## SAUSA300_0440 – MutT/nudix family protein, Staphylococcus aureus

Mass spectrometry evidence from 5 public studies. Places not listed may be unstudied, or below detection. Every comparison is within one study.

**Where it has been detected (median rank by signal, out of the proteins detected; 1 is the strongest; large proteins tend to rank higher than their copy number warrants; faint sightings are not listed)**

• cultured cells  #940 of 1500 (5 studies, 530 to 1100)

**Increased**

• cells of Staphylococcus aureus USA300 LAC grown in TSB | 16 h vs 3 h of growth | 1.6-fold (n=4)

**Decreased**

• Staphylococcus aureus JE2 (MRSA) cultures grown on agar | growth on bovine serum vs growth on BHI | 1.8-fold (n=5)
• Staphylococcus aureus JE2 (MRSA) cultures grown on agar | growth in milk vs growth on BHI | 9.2-fold (n=5)
• Staphylococcus aureus JE2 (MRSA) cultures grown on agar | growth in milk vs growth on bovine serum | 4.8-fold (n=5)